Drosophila melanogaster santa-maria – Scavenger receptor acting in neural tissue and majority of rhodopsin is absent, isoform A [Q9VM10]

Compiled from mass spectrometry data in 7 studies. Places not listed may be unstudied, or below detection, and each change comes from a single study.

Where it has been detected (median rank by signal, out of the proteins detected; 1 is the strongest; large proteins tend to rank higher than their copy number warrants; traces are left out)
* head	#1400 of 5300 (3 studies, 1100 to 2000)
* prepupa	#1800 of 6900 (1 study)
* flight muscle	#1200 of 2200 (1 study)

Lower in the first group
* POLγ exonuclease-deficient mtDNA mutator vs tamas wild-type control — fat body of third instar Drosophila melanogaster larvae — 5.8x (n=4)
* P. entomophila infection (16 h) vs uninfected — dissected guts of adult female Drosophila melanogaster — 2.9x (n=5)